**MMP0542, Phosphoserine phosphatase in Methanococcus maripaludis [Q6LZT1]**

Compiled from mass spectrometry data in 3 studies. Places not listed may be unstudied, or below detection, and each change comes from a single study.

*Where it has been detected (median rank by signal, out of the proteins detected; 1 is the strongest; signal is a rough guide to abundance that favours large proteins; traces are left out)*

- cultured cells [#200 of 730 (3 studies, 160 to 290)]
- cultured cells (Methanococcus maripaludis with Desulfovibrio vulgaris) [#520 of 3000 (1 study)]

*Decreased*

- HR2 coculture sample 1000 vs ancestral coculture — syntrophic coculture of Methanococcus maripaludis and Desulfovibrio vulgaris — 1.6x (n=5)